# ileS, Isoleucine--tRNA ligase, Bacteroides thetaiotaomicron

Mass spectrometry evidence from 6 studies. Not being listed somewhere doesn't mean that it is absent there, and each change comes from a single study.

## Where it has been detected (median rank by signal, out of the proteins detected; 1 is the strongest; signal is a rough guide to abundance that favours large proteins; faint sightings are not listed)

• cultured cells	#210 of 1900 (4 studies, 60 to 290)
• cultured cells (Bacteroides thetaiotaomicron with Agathobacter rectalis)	#240 of 2000 (1 study)

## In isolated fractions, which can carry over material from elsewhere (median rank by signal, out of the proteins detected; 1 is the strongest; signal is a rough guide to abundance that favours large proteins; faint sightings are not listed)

• cultured cells, membranes	#860 of 3200 (1 study)

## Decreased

• rokA (glucokinase) deletion vs wild type [whole cells of Bacteroides thetaiotaomicron VPI-5482]: 1.8x (n=5)
• rokA deletion in ppGpp0 background vs ppGpp0 alone [whole cells of Bacteroides thetaiotaomicron VPI-5482]: 1.8x (n=6)

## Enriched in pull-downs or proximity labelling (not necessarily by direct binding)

• B12-ABP probe vs unlabeled vitamin B12, both clicked with biotin-azide [streptavidin enrichment from Bacteroides thetaiotaomicron cells grown in minimal medium]: 2.6x (n=4)